DNA recombination protein Tn1549-like,CTn5-Orf24 (CD630_18650), Clostridioides difficile [Q187H6]

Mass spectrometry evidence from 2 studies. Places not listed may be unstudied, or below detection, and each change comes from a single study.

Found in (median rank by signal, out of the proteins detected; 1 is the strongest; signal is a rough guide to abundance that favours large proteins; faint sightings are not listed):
- cultured cells; no. 820 of 1700 (2 studies, 650 to 990)
- cultured cells (Clostridioides difficile with Agathobacter rectalis); no. 860 of 1700 (1 study)

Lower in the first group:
- Clostridioides difficile 630 grown anaerobically in mGAM medium | co-culture with Agathobacter rectalis vs mono-culture | 1.5x (n=4)